Exosome complex component RRP42 (EXOSC7) in Homo sapiens (entries 1 to 229 of 687)

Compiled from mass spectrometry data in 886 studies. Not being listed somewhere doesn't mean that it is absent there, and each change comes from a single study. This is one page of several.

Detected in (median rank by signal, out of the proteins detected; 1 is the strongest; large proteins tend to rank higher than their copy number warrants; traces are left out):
* mammary xenograft tumor (Homo sapiens with Mus musculus) — rank 700 of 8100 (1 study)
* 1321N1 cells — rank 870 of 11000 (1 study)
* AGS cells — rank 680 of 5300 (3 studies, 660 to 3400)
* LPS141 cells — rank 860 of 6600 (1 study)
* SK-MEL-147 cells — rank 1200 of 8000 (1 study)
* SNU-423 cells — rank 1100 of 6600 (1 study)
* telencephalic organoids — rank 1000 of 5900 (1 study)
* Mast97 cells — rank 1300 of 8700 (1 study)
* BLM cells — rank 1300 of 7700 (1 study)
* neural stem cells — rank 1300 of 8400 (2 studies, 1200 to 1400)
* MAST109 cells — rank 1400 of 8700 (1 study)
* SW480 and SW620 cells — rank 890 of 3700 (1 study)
* SEM cells — rank 1400 of 8100 (1 study)
* KCNR cells — rank 1500 of 8700 (1 study)
* Flp-In T-REx 293 cells — rank 1400 of 8300 (1 study)
* 143B cells — rank 1100 of 4500 (1 study)
* cancer cell lines — rank 1400 of 6900 (2 studies, 800 to 2000)
* Hep3B2.1-7 cells — rank 1400 of 6600 (1 study)
* SU-DIPGXIII cells — rank 880 of 2600 (1 study)
* U-87 MG cells — rank 1500 of 7900 (2 studies, 1300 to 1700)
* HL-60 cells — rank 1300 of 5400 (5 studies, 690 to 2600)
* mobilized peripheral blood CD34+ cells — rank 1600 of 8300 (1 study)
* MOLM-13 cells — rank 1200 of 4800 (4 studies, 640 to 2900)
* H1299 cells — rank 1500 of 7300 (3 studies, 1400 to 4300)
* OV81.2 cells — rank 1500 of 7200 (1 study)
* H460 cells — rank 1200 of 4800 (2 studies, 1100 to 1400)
* CD8+ CAR-T cells — rank 1400 of 6400 (1 study)
* IMR-32 cells — rank 1100 of 3200 (1 study)
* HMC3 cells — rank 1700 of 8100 (2 studies, 1400 to 2000)
* pancreatic cancer cells — rank 1500 of 6300 (3 studies, 1200 to 2000)
* A431 cells — rank 1700 of 7900 (3 studies, 1600 to 2100)
* KM12 cells — rank 1600 of 6700 (1 study)
* MEL202 R625G-DEG cells — rank 1700 of 7900 (1 study)
* lymphoma cell lines — rank 1800 of 9100 (1 study)
* LS174T cells — rank 1300 of 4700 (2 studies, 1100 to 1500)
* HAP1 cells — rank 1600 of 7000 (12 studies, middle half 1500 to 2000)
* mammary epithelial and breast cancer cell lines — rank 1300 of 4300 (1 study)
* imBMEP-A cells — rank 1200 of 3500 (1 study)
* leukemic stem/progenitor cells — rank 1800 of 7800 (1 study)
* iPSC-derived midbrain progenitor cells — rank 1600 of 6700 (1 study)
* CD4+ T cells — rank 1800 of 7700 (2 studies, 1000 to 2500)
* OV231 cells — rank 1700 of 7200 (1 study)
* patient-derived tumoroids — rank 1600 of 6600 (1 study)
* 293T cells (Homo sapiens with Severe acute respiratory syndrome coronavirus 2) — rank 1800 of 7600 (1 study)
* KYSE-270 cells — rank 1800 of 8300 (1 study)
* NT2-D1 cells — rank 1400 of 4800 (1 study)
* LN-229 cells — rank 1100 of 2900 (1 study)
* TIG-3 cells — rank 1700 of 6700 (1 study)
* HUVEC-CS cells — rank 1600 of 5900 (1 study)
* brain organoids (Homo sapiens with Oropouche virus) — rank 1500 of 5200 (1 study)
* 293T cells — rank 1500 of 5400 (2 studies, 1300 to 1800)
* trophectoderm-like cells — rank 1900 of 8600 (1 study)
* embryonic stem cells — rank 1800 of 7200 (5 studies, 1100 to 3200)
* RKO cells — rank 1500 of 5200 (9 studies, middle half 1300 to 1600)
* SaOS-2 cells — rank 1500 of 5400 (2 studies, 1000 to 2100)
* VM-Cub-1 cells — rank 1000 of 2400 (1 study)
* QBI-293 cells — rank 1800 of 7000 (1 study)
* Ewing sarcoma xenograft tumors (Homo sapiens with Mus musculus) — rank 1600 of 5600 (1 study)
* Huh7 cells (Homo sapiens with Severe acute respiratory syndrome coronavirus 2) — rank 1800 of 7600 (1 study)
* JeKo-1 cells — rank 1600 of 5500 (1 study)
* Panc 10.05 cells — rank 1600 of 5500 (1 study)
* A375 cells — rank 1600 of 6000 (13 studies, middle half 1500 to 2000)
* Flp-In 293 cells — rank 1900 of 7700 (1 study)
* pluripotent stem cells — rank 1600 of 5600 (1 study)
* RD cells (Homo sapiens with Enterovirus A71) — rank 1100 of 2600 (1 study)
* OECM-1 cells — rank 1800 of 6700 (1 study)
* CD4+ CAR-T cells — rank 1600 of 5100 (1 study)
* NCI-H1568 cells — rank 1900 of 7200 (1 study)
* CD8+ T cells — rank 1200 of 2900 (1 study)
* HMy2.C1R cells — rank 2000 of 7700 (1 study)
* SW1990 cells — rank 1900 of 7000 (1 study)
* NALM-6 cells — rank 2000 of 8100 (1 study)
* OVCAR-8 cells — rank 1800 of 6300 (2 studies, 1100 to 2400)
* HCT116 cells — rank 1600 of 5300 (33 studies, middle half 1300 to 2100)
* MelJuSo cells — rank 1600 of 5000 (2 studies, 1500 to 1700)
* A549 cells (Homo sapiens with Simian adenovirus Y25 with Severe acute respiratory syndrome coronavirus 2) — rank 1800 of 6400 (1 study)
* T-REx-293 cells — rank 1900 of 7100 (2 studies, 1800 to 2000)
* KBM-7 cells — rank 2000 of 7500 (1 study)
* UM-UC-3 cells — rank 1500 of 4100 (2 studies, 1100 to 1900)
* OCI-Ly1 cells — rank 2000 of 7900 (1 study)
* BEAS-2B cells — rank 1700 of 5100 (2 studies, 1400 to 1900)
* SNU-C5 cells (Homo sapiens with Escherichia coli) — rank 2200 of 9100 (1 study)
* induced pluripotent stem cells — rank 2000 of 7500 (16 studies, middle half 1600 to 2600)
* T-ALL cells — rank 1600 of 4800 (2 studies, 650 to 2600)
* cultured breast cell line — rank 2000 of 6900 (1 study)
* NCI-H1975 cells — rank 1700 of 5500 (2 studies, 1700 to 1800)
* high-grade glioma — rank 1600 of 4600 (1 study)
* SU.86.86 cells — rank 2100 of 7900 (1 study)
* 451Lu cells — rank 1500 of 4000 (1 study)
* peripheral blood AML blasts — rank 1800 of 5500 (1 study)
* SW620 cells — rank 1900 of 6500 (5 studies, 1300 to 4600)
* A549 cells (Homo sapiens with Influenza B virus) — rank 1700 of 5300 (1 study)
* HEK293 Flp-In cells — rank 2200 of 8400 (1 study)
* T24 cells — rank 1800 of 5700 (3 studies, 1700 to 2300)
* prostate cancer cells — rank 2200 of 8400 (2 studies)
* U2OS cells — rank 1700 of 5200 (18 studies, middle half 1600 to 2700)
* HT-1080 cells — rank 1700 of 5000 (5 studies, 1600 to 2200)
* K562 cells — rank 1900 of 5900 (23 studies, middle half 1500 to 2100)
* HEK293T cells (Homo sapiens with Severe acute respiratory syndrome coronavirus 2) — rank 1800 of 5200 (1 study)
* SNU-C5 cells — rank 2200 of 8000 (1 study)
* A549 cells (Homo sapiens with Human adenovirus C serotype 5) — rank 1800 of 5600 (1 study)
* HEK293 cells — rank 1900 of 6100 (43 studies, middle half 1600 to 2300)
* HT-29 cells — rank 2100 of 7500 (5 studies, 1600 to 3600)
* cervical squamous cell carcinoma cells — rank 2000 of 6300 (1 study)
* Huh7 cells — rank 2100 of 7300 (10 studies, middle half 1800 to 2700)
* SW48 cells — rank 1400 of 3400 (1 study)
* OPM-2 cells — rank 2200 of 8100 (1 study)
* 1411H cells — rank 1100 of 2100 (1 study)
* tumor pericytes — rank 1900 of 5600 (1 study)
* Expi293F cells — rank 1500 of 3400 (1 study)
* CCRF-CEM cells — rank 1500 of 3600 (1 study)
* HEK293T cells — rank 1900 of 5600 (39 studies, middle half 1300 to 2200)
* LX-2 cells — rank 2200 of 7300 (2 studies, 1300 to 3000)
* hematopoietic stem cells — rank 1500 of 3500 (1 study)
* MIA PaCa-2 cells — rank 2000 of 6100 (9 studies, middle half 1800 to 2200)
* ovarian clear cell carcinoma cells — rank 2000 of 6100 (1 study)
* A1847 cells — rank 1700 of 4400 (1 study)
* SK-N-BE(2)-C cells — rank 1800 of 4700 (1 study)
* WM239A cells — rank 2200 of 7200 (1 study)
* KG-1a cells — rank 2000 of 6000 (1 study)
* LS180 cells — rank 2700 of 11000 (1 study)
* A673 cells — rank 2000 of 5900 (2 studies, 1400 to 2600)
* double-positive cells — rank 2000 of 5800 (1 study)
* iPSC-derived cardiomyocyte differentiation culture — rank 1700 of 4400 (1 study)
* ALL-SIL cells — rank 1500 of 3300 (1 study)
* glioblastoma cells — rank 1900 of 5400 (4 studies, 1300 to 6200)
* Merkel cell carcinoma xenograft tumor (Homo sapiens with Mus musculus) — rank 2700 of 11000 (1 study)
* colon cancer cells — rank 2000 of 6100 (1 study)
* C-28/I2 cells — rank 1600 of 3800 (1 study)
* A375R cells — rank 2000 of 5600 (1 study)
* MO3.13 cells — rank 1100 of 1700 (3 studies, 890 to 1200)
* low-grade serous ovarian cancer cells — rank 1500 of 3400 (1 study)
* RPMI-8226 cells — rank 2000 of 6200 (2 studies, 1800 to 2200)
* U251 cells — rank 1900 of 5400 (3 studies, 1500 to 2400)
* Huh7 cells (Homo sapiens with SARS coronavirus) — rank 2100 of 6500 (1 study)
* hTERT RPE-1 cells — rank 2200 of 7100 (3 studies, 2000 to 2600)
* SW480 cells — rank 2100 of 6700 (8 studies, middle half 1900 to 3000)
* neurons — rank 2000 of 5800 (1 study)
* N/TERT-1 keratinocytes — rank 2200 of 6900 (1 study)
* THP-1 cells — rank 2000 of 5500 (14 studies, middle half 1700 to 2300)
* DKFZ-BT40 cells — rank 2000 of 5600 (1 study)
* OCI-AML3 cells — rank 1700 of 4300 (3 studies, 1700 to 2700)
* CD34+ bone marrow cells — rank 1700 of 4100 (1 study)
* Caco-2 cells — rank 2000 of 5700 (4 studies, 1400 to 3000)
* KG-1 cells — rank 2100 of 6000 (1 study)
* OCI-AML2 cells — rank 1900 of 5200 (2 studies, 1800 to 2000)
* 1BR3-hTERT cells — rank 2300 of 7400 (1 study)
* SH-SY5Y cells — rank 2300 of 7500 (12 studies, middle half 2000 to 2500)
* lung adenocarcinoma cells — rank 2200 of 7100 (2 studies, 1200 to 3300)
* gastric cancer cell lines — rank 2300 of 7500 (1 study)
* Jurkat cells — rank 2100 of 5900 (18 studies, middle half 1700 to 2300)
* SUM159PT cells — rank 2000 of 5600 (5 studies, 1400 to 2900)
* WaGa cells (Homo sapiens with Merkel cell polyomavirus) — rank 1700 of 4200 (1 study)
* JJN-3 cells — rank 2500 of 8400 (1 study)
* MOLT-4 cells — rank 2000 of 5600 (2 studies, 1900 to 2200)
* Kasumi-1 cells — rank 1800 of 4500 (3 studies, 1500 to 2400)
* pancreatic stellate cells — rank 1700 of 4200 (1 study)
* KARPAS-45 cells — rank 1600 of 3400 (1 study)
* U1 cells (Homo sapiens with Human immunodeficiency virus 1) — rank 2200 of 6400 (1 study)
* A549-ACE2 cells (Homo sapiens with Severe acute respiratory syndrome-related coronavirus) — rank 2000 of 5700 (1 study)
* LP-1 cells — rank 2400 of 8100 (1 study)
* HCT-15 cells — rank 2000 of 5400 (1 study)
* metastatic pancreatic ductal adenocarcinoma tumor — rank 2300 of 7000 (1 study)
* SK-MEL-28 cells — rank 2800 of 11000 (1 study)
* teratoma — rank 1600 of 3400 (1 study)
* NCI-H23 cells — rank 2000 of 5400 (2 studies, 1400 to 2500)
* NB4 cells — rank 1900 of 4900 (2 studies, 1600 to 2200)
* SUP-T1 cells — rank 1400 of 2700 (2 studies, 1300 to 1600)
* AML cells — rank 2100 of 5800 (4 studies, 810 to 2700)
* DU145 cells — rank 2200 of 6200 (2 studies, 1700 to 2600)
* colon organoids — rank 2400 of 7500 (1 study)
* HepG2 cells — rank 2100 of 6000 (20 studies, middle half 1800 to 2500)
* BT12 cells — rank 1300 of 2400 (1 study)
* A549-hACE2 cells (Homo sapiens with Severe acute respiratory syndrome coronavirus 2) — rank 2300 of 6700 (1 study)
* RD cells — rank 2400 of 7700 (2 studies, 2200 to 2700)
* PC-3 and PC-3M cells — rank 1400 of 2600 (1 study)
* MKL-1 cells (Homo sapiens with Merkel cell polyomavirus) — rank 1700 of 3900 (1 study)
* iPS cells — rank 1700 of 3800 (4 studies, 1500 to 2400)
* OCI-AML5 cells — rank 2100 of 5900 (1 study)
* GP2d cells — rank 2200 of 6200 (1 study)
* P12-ICHIKAWA cells — rank 1600 of 3300 (1 study)
* epithelial cells — rank 1500 of 2900 (1 study)
* EA.hy926 cells — rank 2500 of 7900 (2 studies, 2300 to 2600)
* MOLT-16 cells — rank 1600 of 3400 (1 study)
* SUIT-2.028 cells — rank 1200 of 1700 (1 study)
* iPSC-derived cardiac cells — rank 2300 of 6800 (1 study)
* peripheral blood leukemia cells — rank 2100 of 5600 (3 studies, 510 to 2600)
* HD-MB03 cells — rank 1900 of 4300 (2 studies, 1300 to 2400)
* fibroblasts — rank 2400 of 7000 (4 studies, 1700 to 3400)
* iPSC-derived neurons — rank 2300 of 6800 (6 studies, 1300 to 4600)
* SF188 cells — rank 1500 of 2800 (1 study)
* NBL-S cells — rank 1800 of 3900 (1 study)
* LNCaP cells — rank 2200 of 6100 (6 studies, 2100 to 3800)
* A549-ACE2 cells (Homo sapiens with Severe acute respiratory syndrome coronavirus 2) — rank 2200 of 5700 (3 studies, 2100 to 2200)
* SeAx cells — rank 1700 of 3500 (1 study)
* HFFF-TERT fibroblasts (Homo sapiens with Vaccinia virus) — rank 2400 of 6900 (2 studies, 1900 to 2900)
* A549 cells — rank 2300 of 6500 (24 studies, middle half 1700 to 2600)
* A431/CCKBR cells — rank 1700 of 3500 (1 study)
* A549-ACE2 cells — rank 2200 of 5700 (3 studies, 2000 to 2400)
* T cells — rank 1800 of 4000 (5 studies, 1500 to 3700)
* iPSC-derived astrocytes (Homo sapiens with JC polyomavirus) — rank 2500 of 7600 (1 study)
* DKFZ-BT66 cells — rank 2200 of 5700 (1 study)
* A549-hACE2 cells — rank 2400 of 6700 (1 study)
* PSN1 cells — rank 2700 of 8900 (1 study)
* HBEC3-KT cells — rank 2000 of 4600 (1 study)
* HaCaT cells — rank 2200 of 5800 (5 studies, 1000 to 2300)
* RPE1 cells — rank 2100 of 5100 (2 studies, 1900 to 2200)
* MCF7-TR cells — rank 1600 of 3100 (1 study)
* RH36 cells — rank 1900 of 4300 (1 study)
* T47D cells — rank 2100 of 5200 (6 studies, 1500 to 3400)
* BJ-5ta cells — rank 2300 of 6400 (1 study)
* HFFF-TERT fibroblasts — rank 2400 of 6900 (2 studies, 1900 to 3000)
* myotubes — rank 2000 of 4800 (1 study)
* Caco-2 cells (Homo sapiens with Severe acute respiratory syndrome coronavirus 2) — rank 2100 of 5100 (4 studies, 1800 to 2300)
* HBLAK cells — rank 1400 of 2400 (1 study)
* OE33 cells — rank 2000 of 4600 (2 studies, 1800 to 2200)
* LS1034 cells — rank 2600 of 7900 (1 study)
* ACHN cells — rank 1700 of 3400 (1 study)
* ECRF24 cells — rank 1700 of 3300 (1 study)
* A549 cells (Homo sapiens with Influenza A virus) — rank 2500 of 7100 (4 studies, 1800 to 2700)
* AML blasts — rank 2100 of 5000 (1 study)
* Huh-7 Lunet cells — rank 1500 of 2700 (1 study)
* placenta barrier model — rank 2500 of 7000 (1 study)
* EGI-1 cells — rank 2200 of 5800 (1 study)
* peripheral blood leukocytes — rank 1900 of 4100 (1 study)
* naive T cells — rank 2200 of 5400 (1 study)
* iPSC-derived neuronal cells — rank 2600 of 7600 (1 study)
* HPNE cells — rank 2100 of 4900 (1 study)
* H1688 cells — rank 1400 of 2200 (1 study)